Title: Macaca fascicularis FUS RNA binding protein (FUS)

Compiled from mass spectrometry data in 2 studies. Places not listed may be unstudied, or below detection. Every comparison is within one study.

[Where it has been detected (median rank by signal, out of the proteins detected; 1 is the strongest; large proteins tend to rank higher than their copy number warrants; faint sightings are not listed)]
cerebral cortex	rank 840 of 5300 (1 study)
spinal cord	rank 1300 of 5200 (1 study)

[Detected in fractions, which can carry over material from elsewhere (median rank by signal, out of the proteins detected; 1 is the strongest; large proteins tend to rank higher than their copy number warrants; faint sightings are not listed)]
cerebral cortex, synaptosomes	rank 920 of 7900 (1 study)